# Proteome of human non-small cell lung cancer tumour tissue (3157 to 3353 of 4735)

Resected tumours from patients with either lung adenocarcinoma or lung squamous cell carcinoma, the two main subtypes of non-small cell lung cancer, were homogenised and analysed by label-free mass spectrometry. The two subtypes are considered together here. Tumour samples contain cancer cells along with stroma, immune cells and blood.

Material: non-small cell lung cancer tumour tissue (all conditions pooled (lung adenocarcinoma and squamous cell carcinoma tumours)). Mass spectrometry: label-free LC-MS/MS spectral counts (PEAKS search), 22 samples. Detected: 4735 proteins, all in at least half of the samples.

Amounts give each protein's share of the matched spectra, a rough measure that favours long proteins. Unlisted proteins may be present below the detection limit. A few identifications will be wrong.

Vitamin K epoxide reductase complex subunit 1-like protein 1 (VKORC1L1): 54 ppm; PRA1 family protein 2 (PRAF2): 54 ppm, found in 18 of 22; 28 kDa heat- and acid-stable phosphoprotein (PDAP1): 54 ppm; Glucose-induced degradation protein 8 homolog (GID8): 54 ppm, found in 20 of 22; Pre-mRNA-splicing factor 38B (PRPF38B): 54 ppm, found in 19 of 22; Voltage-gated hydrogen channel 1 (HVCN1): 54 ppm, found in 21 of 22; Putative hydroxypyruvate isomerase (HYI): 53 ppm, found in 20 of 22; Ubiquitin thioesterase otulin (OTULIN): 53 ppm, found in 19 of 22; Breakpoint cluster region protein (BCR/ABR): 53 ppm, found in 19 of 22; E3 ubiquitin-protein ligase CBL (CBL): 53 ppm, found in 18 of 22; Transportin-3 (TNPO3): 53 ppm, found in 21 of 22; DNA polymerase delta catalytic subunit (POLD1): 53 ppm, found in 16 of 22; Dihydroxyacetone phosphate acyltransferase (GNPAT): 53 ppm, found in 18 of 22; Carboxypeptidase B2 (CPB2): 53 ppm; Protein canopy homolog 4 (CNPY4): 53 ppm, found in 21 of 22; Transcriptional regulator QRICH1 (QRICH1): 53 ppm, found in 19 of 22; Transformation/transcription domain-associated protein (TRRAP): 53 ppm, found in 17 of 22; Oxysterol-binding protein-related protein 9 (OSBPL9): 53 ppm, found in 20 of 22; Acyl-coenzyme A diphosphatase NUDT19 (NUDT19): 53 ppm, found in 17 of 22; Transforming growth factor beta-1 proprotein (TGFB1): 53 ppm, found in 21 of 22; Charged multivesicular body protein 6 (CHMP6): 53 ppm; Paralemmin-1 (PALM): 53 ppm, found in 21 of 22; N-alpha-acetyltransferase 25, NatB auxiliary subunit (NAA25): 53 ppm, found in 18 of 22; 2-oxoadipate dehydrogenase complex component E1 (DHTKD1): 53 ppm, found in 18 of 22; Alpha-(1,6)-fucosyltransferase (FUT8): 53 ppm, found in 19 of 22; Isochorismatase domain-containing protein 1 (ISOC1): 53 ppm, found in 21 of 22.
Corrinoid adenosyltransferase MMAB (MMAB): 53 ppm, found in 20 of 22; Endophilin-B2 (SH3GLB2): 53 ppm, found in 16 of 22; Protein tyrosine phosphatase type IVA 2 (PTP4A2/PTP4A1): 52 ppm, found in 19 of 22; Biogenesis of lysosome-related organelles complex 1 subunit 2 (BLOC1S2): 52 ppm, found in 20 of 22; tRNA N6-adenosine threonylcarbamoyltransferase (OSGEP): 52 ppm, found in 18 of 22; ATP-dependent clpX-like chaperone, mitochondrial (CLPX): 52 ppm, found in 20 of 22; Torsin-1A (TOR1A): 52 ppm, found in 19 of 22; Eukaryotic translation initiation factor 4 gamma 3 (EIF4G3): 52 ppm, found in 21 of 22; Huntingtin-interacting protein 1-related protein (HIP1R): 52 ppm, found in 20 of 22; Methylmalonyl-CoA epimerase, mitochondrial (MCEE): 52 ppm, found in 19 of 22; NADH dehydrogenase [ubiquinone] iron-sulfur protein 7, mitochondrial (NDUFS7): 52 ppm; Malonate--CoA ligase ACSF3, mitochondrial (ACSF3): 52 ppm, found in 19 of 22; Alpha-ketoglutarate dehydrogenase component 4 (KGD4): 52 ppm, found in 20 of 22; Serine/threonine-protein phosphatase 4 regulatory subunit 3A (PPP4R3A): 52 ppm, found in 15 of 22; Docking protein 2 (DOK2): 52 ppm, found in 18 of 22; CD59 glycoprotein (CD59): 52 ppm; Dihydropyrimidinase-related protein 1 (CRMP1): 52 ppm, found in 14 of 22; BAG family molecular chaperone regulator 2 (BAG2): 52 ppm, found in 19 of 22; Ribosomal protein eS27-like (RPS27L): 52 ppm, found in 16 of 22; Tyrosine-protein phosphatase non-receptor type substrate 1 (SIRPA): 52 ppm, found in 19 of 22; Serine protease HTRA2, mitochondrial (HTRA2): 52 ppm, found in 18 of 22; Protein FAM107B (FAM107B): 52 ppm, found in 21 of 22; Thioredoxin-related transmembrane protein 2 (TMX2): 52 ppm, found in 19 of 22; Cell division cycle protein 27 homolog (CDC27): 52 ppm, found in 17 of 22; Serine/threonine-protein phosphatase 2A 56 kDa regulatory subunit alpha isoform (PPP2R5A): 52 ppm, found in 21 of 22; Glutamate-rich WD repeat-containing protein 1 (GRWD1): 52 ppm, found in 15 of 22.
Protein-arginine deiminase type-2 (PADI2): 52 ppm, found in 19 of 22; CCHC-type zinc finger nucleic acid binding protein (CNBP): 52 ppm; Rab11 family-interacting protein 5 (RAB11FIP5): 52 ppm, found in 19 of 22; tRNA methyltransferase 10 homolog C (TRMT10C): 52 ppm, found in 17 of 22; Cytochrome c oxidase subunit 7A2-like, mitochondrial (COX7A2L): 52 ppm, found in 21 of 22; NAD-dependent protein deacylase sirtuin-5, mitochondrial (SIRT5): 52 ppm, found in 18 of 22; Carboxypeptidase Q (CPQ): 51 ppm, found in 20 of 22; Small ribosomal subunit protein mS35 (MRPS35): 51 ppm, found in 21 of 22; Bone marrow stromal antigen 2 (BST2): 51 ppm, found in 20 of 22; SCY1-like protein 2 (SCYL2): 51 ppm, found in 19 of 22; Uroporphyrinogen-III synthase (Mgu): 51 ppm, found in 19 of 22; Cytosolic 5'-nucleotidase 3A (NT5C3A): 51 ppm, found in 20 of 22; Mitogen-activated protein kinase kinase kinase kinase 4 (MAP4K4): 51 ppm, found in 20 of 22; Threonine synthase-like 1 (THNSL1): 51 ppm, found in 21 of 22; Phosducin-like protein 3 (PDCL3): 51 ppm, found in 18 of 22; Phosphatidylinositol 4,5-bisphosphate 3-kinase catalytic subunit delta isoform (PIK3CD): 51 ppm, found in 20 of 22; SWI/SNF-related matrix-associated actin-dependent regulator of chromatin subfamily A member 2 (SMARCA2): 51 ppm, found in 20 of 22; ATP-binding cassette sub-family D member 1 (ABCD1): 51 ppm; Lipid droplet-regulating VLDL assembly factor AUP1 (AUP1): 51 ppm, found in 18 of 22; Autophagy protein 5 (ATG5): 51 ppm, found in 20 of 22; Adipose-secreted signaling protein (ADISSP): 51 ppm, found in 21 of 22; Transient receptor potential cation channel subfamily V member 2 (TRPV2): 51 ppm, found in 19 of 22; [Pyruvate dehydrogenase (acetyl-transferring)] kinase isozyme 3, mitochondrial (PDK3): 51 ppm; Syndecan-1 (SDC1): 51 ppm, found in 16 of 22; Nucleoporin p58/p45 (NUP58): 51 ppm, found in 18 of 22; NEDD8-conjugating enzyme Ubc12 (UBE2M): 51 ppm, found in 21 of 22.
Syntaxin-6 (STX6): 51 ppm, found in 20 of 22; Immunoglobulin heavy variable 5-51 (IGHV5-51): 51 ppm, found in 19 of 22; Cleavage stimulation factor subunit 2 tau variant (CSTF2T): 51 ppm, found in 19 of 22; Myeloid differentiation primary response protein MyD88 (MYD88): 51 ppm, found in 20 of 22; Cytochrome P450 2S1 (CYP2S1): 51 ppm, found in 18 of 22; Aquaporin-1 (AQP1): 51 ppm, found in 21 of 22; Small ribosomal subunit protein mS40 (MRPS18B): 51 ppm, found in 15 of 22; Gamma-tubulin complex component 3 (TUBGCP3): 50 ppm, found in 21 of 22; Actin-histidine N-methyltransferase (SETD3): 50 ppm, found in 20 of 22; Protein S100-A16 (S100A16): 50 ppm; Metalloproteinase inhibitor 2 (TIMP2): 50 ppm, found in 20 of 22; SNW domain-containing protein 1 (SNW1): 50 ppm, found in 17 of 22; Leucine-rich repeat protein SHOC-2 (SHOC2): 50 ppm, found in 21 of 22; N-acylglucosamine 2-epimerase (RENBP): 50 ppm, found in 19 of 22; Prefoldin subunit 1 (PFDN1): 50 ppm, found in 20 of 22; Succinate dehydrogenase cytochrome b560 subunit, mitochondrial (SDHC): 50 ppm; DNA-directed RNA polymerase II subunit RPB3 (POLR2C): 50 ppm, found in 17 of 22; von Willebrand factor A domain-containing protein 8 (VWA8): 50 ppm, found in 15 of 22; Cytochrome c oxidase subunit 7A2, mitochondrial (COX7A2): 50 ppm; EKC/KEOPS complex subunit TPRKB (TPRKB): 50 ppm, found in 18 of 22; N-terminal Xaa-Pro-Lys N-methyltransferase 1 (NTMT1): 50 ppm; Exosome complex component RRP42 (EXOSC7): 50 ppm, found in 19 of 22; Zinc finger protein ubi-d4 (DPF2): 50 ppm, found in 18 of 22; Developmentally-regulated GTP-binding protein 2 (DRG2): 50 ppm; Probable ATP-dependent RNA helicase DDX47 (DDX47): 50 ppm, found in 16 of 22; Adaptin ear-binding coat-associated protein 1 (NECAP1): 50 ppm, found in 20 of 22.
Replication factor C subunit 2 (RFC2): 50 ppm, found in 16 of 22; Proline dehydrogenase 1, mitochondrial (PRODH): 50 ppm, found in 11 of 22; Protein EVI2B (EVI2B): 50 ppm, found in 19 of 22; Pleckstrin homology domain-containing family A member 5 (PLEKHA5): 50 ppm, found in 15 of 22; Kanadaptin (SLC4A1AP): 50 ppm, found in 19 of 22; CD99 antigen (CD99): 50 ppm, found in 19 of 22; Casein kinase I isoform alpha (CSNK1A1/CSNK1A1L): 50 ppm, found in 20 of 22; Zinc finger C3HC-type protein 1 (ZC3HC1): 50 ppm, found in 19 of 22; Activating signal cointegrator 1 (TRIP4): 50 ppm, found in 20 of 22; Isoaspartyl peptidase/L-asparaginase (ASRGL1): 49 ppm, found in 19 of 22; Nucleoporin Nup37 (NUP37): 49 ppm, found in 19 of 22; General transcription factor 3C polypeptide 4 (GTF3C4): 49 ppm, found in 17 of 22; Maspardin (SPG21): 49 ppm, found in 20 of 22; NADH dehydrogenase [ubiquinone] 1 beta subcomplex subunit 1 (NDUFB1): 49 ppm; Guanine nucleotide-binding protein G(I)/G(S)/G(O) subunit gamma-2 (GNG2): 49 ppm, found in 20 of 22; Sulfhydryl oxidase 2 (QSOX2): 49 ppm, found in 20 of 22; 1-phosphatidylinositol 4,5-bisphosphate phosphodiesterase gamma-1 (PLCG1): 49 ppm, found in 17 of 22; Deubiquitinase OTUD6B (OTUD6B): 49 ppm, found in 19 of 22; Nipped-B-like protein (NIPBL): 49 ppm, found in 19 of 22; Neudesin (NENF): 49 ppm, found in 20 of 22; Lymphocyte cytosolic protein 2 (LCP2): 49 ppm, found in 18 of 22; Protoporphyrinogen oxidase (PPOX): 49 ppm; Importin-8 (IPO8): 49 ppm, found in 21 of 22; Tapasin-related protein (TAPBPL): 49 ppm, found in 19 of 22; Transport and Golgi organization protein 2 homolog (TANGO2): 49 ppm, found in 18 of 22; Ras-interacting protein 1 (RASIP1): 49 ppm, found in 19 of 22.
RNA polymerase II subunit A C-terminal domain phosphatase (CTDP1): 49 ppm, found in 20 of 22; RNA polymerase-associated protein CTR9 homolog (CTR9): 49 ppm, found in 19 of 22; CCR4-NOT transcription complex subunit 3 (CNOT3): 49 ppm, found in 19 of 22; Serine dehydratase-like (SDSL): 49 ppm, found in 15 of 22; L-fucose kinase (FCSK): 49 ppm, found in 16 of 22; BAR/IMD domain-containing adapter protein 2 (BAIAP2): 49 ppm, found in 19 of 22; Neurabin-2 (PPP1R9B): 49 ppm, found in 18 of 22; Transmembrane emp24 domain-containing protein 3 (TMED3): 49 ppm, found in 20 of 22; Sec1 family domain-containing protein 2 (SCFD2): 49 ppm, found in 20 of 22; Peptide-N(4)-(N-acetyl-beta-glucosaminyl)asparagine amidase (NGLY1): 49 ppm, found in 18 of 22; Signal recognition particle 9 kDa protein (SRP9): 49 ppm; Signal peptidase complex subunit 1 (SPCS1): 49 ppm, found in 20 of 22; WW domain-binding protein 2 (WBP2): 49 ppm, found in 19 of 22; Solute carrier family 38 member 10 (SLC38A10): 49 ppm, found in 16 of 22; Pregnancy zone protein (PZP): 48 ppm, found in 17 of 22; Caspase-10 (CASP10): 48 ppm, found in 19 of 22; RUS family member 1 (RUSF1): 48 ppm, found in 19 of 22; Proteasome activator complex subunit 4 (PSME4): 48 ppm, found in 16 of 22; EPM2A-interacting protein 1 (EPM2AIP1): 48 ppm, found in 17 of 22; Protein EFR3 homolog A (EFR3A): 48 ppm, found in 21 of 22; pre-rRNA 2'-O-ribose RNA methyltransferase FTSJ3 (FTSJ3): 48 ppm, found in 17 of 22; E3 ubiquitin-protein ligase ZNRF2 (ZNRF2): 48 ppm, found in 17 of 22; Ral GTPase-activating protein subunit beta (RALGAPB): 48 ppm, found in 18 of 22; DnaJ homolog subfamily C member 9 (DNAJC9): 48 ppm, found in 17 of 22; Coiled-coil domain-containing protein 80 (CCDC80): 48 ppm, found in 15 of 22; COMM domain-containing protein 8 (COMMD8): 48 ppm, found in 19 of 22.
Beta-2-microglobulin (B2M): 48 ppm, found in 20 of 22; Small nuclear ribonucleoprotein F (SNRPF): 48 ppm; Nucleoporin NUP35 (NUP35): 48 ppm, found in 16 of 22; Collagen alpha-1(XV) chain (COL15A1): 48 ppm, found in 15 of 22; Gephyrin (GPHN): 48 ppm, found in 20 of 22; Motile sperm domain-containing protein 2 (MOSPD2): 48 ppm, found in 19 of 22; Small ribosomal subunit protein mS27 (MRPS27): 48 ppm, found in 21 of 22; Ankyrin repeat domain-containing protein 17 (ANKRD17/ANKHD1): 48 ppm, found in 18 of 22; Small ribosomal subunit protein uS12 (RPS23): 48 ppm; PIH1 domain-containing protein 1 (PIH1D1): 48 ppm, found in 19 of 22; Protein bicaudal D homolog 2 (BICD2): 48 ppm, found in 21 of 22; Pantothenate kinase 2, mitochondrial (PANK2): 48 ppm; Nexilin (NEXN): 48 ppm, found in 19 of 22; Interstitial collagenase (MMP1): 48 ppm, found in 13 of 22; Immunoglobulin kappa variable 2-28 (IGKV2-28/IGKV2-40/IGKV2D-40/…): 48 ppm; B-cell lymphoma/leukemia 10 (BCL10): 48 ppm, found in 20 of 22; Receptor-type tyrosine-protein phosphatase alpha (PTPRA): 47 ppm, found in 17 of 22; Ubiquitin-conjugating enzyme E2 G2 (UBE2G2): 47 ppm, found in 18 of 22; Phosphatidylinositol-3,5-bisphosphate 3-phosphatase MTMR6 (MTMR6): 47 ppm, found in 19 of 22; Peptidoglycan recognition protein 1 (PGLYRP1): 47 ppm, found in 19 of 22; Core-binding factor subunit beta (CBFB): 47 ppm; Diphosphoinositol polyphosphate phosphohydrolase NUDT4B (NUDT4B): 47 ppm, found in 18 of 22; MORC family CW-type zinc finger protein 3 (MORC3): 47 ppm, found in 15 of 22; Latent-transforming growth factor beta-binding protein 4 (LTBP4): 47 ppm, found in 15 of 22; Guanine nucleotide-binding protein G(I)/G(S)/G(O) subunit gamma-10 (GNG10): 47 ppm, found in 21 of 22; Conserved oligomeric Golgi complex subunit 5 (COG5): 47 ppm, found in 17 of 22.
BRCA2 and CDKN1A-interacting protein (BCCIP): 47 ppm, found in 19 of 22; Normal mucosa of esophagus-specific gene 1 protein (NMES1): 47 ppm, found in 15 of 22; Polyunsaturated fatty acid lipoxygenase ALOX15B (ALOX15B): 47 ppm, found in 12 of 22; Scaffold attachment factor B2 (SAFB2): 47 ppm, found in 21 of 22; Syntaxin-16 (STX16): 47 ppm, found in 21 of 22; Zinc finger CCCH-type antiviral protein 1-like (ZC3HAV1L): 47 ppm, found in 15 of 22; RalBP1-associated Eps domain-containing protein 1 (REPS1): 47 ppm, found in 15 of 22; Cyclin-dependent kinase 6 (CDK6): 47 ppm, found in 21 of 22; Large ribosomal subunit protein uL13m (MRPL13): 47 ppm, found in 18 of 22; Activity-dependent neuroprotector homeobox protein (ADNP): 47 ppm, found in 18 of 22; Ubiquilin-4 (UBQLN4): 47 ppm, found in 20 of 22; Retinol dehydrogenase 10 (RDH10): 47 ppm, found in 14 of 22; Vascular cell adhesion protein 1 (VCAM1): 47 ppm, found in 18 of 22; Citramalyl-CoA lyase, mitochondrial (CLYBL): 47 ppm, found in 17 of 22; NADH dehydrogenase [ubiquinone] 1 beta subcomplex subunit 11, mitochondrial (NDUFB11): 47 ppm, found in 19 of 22.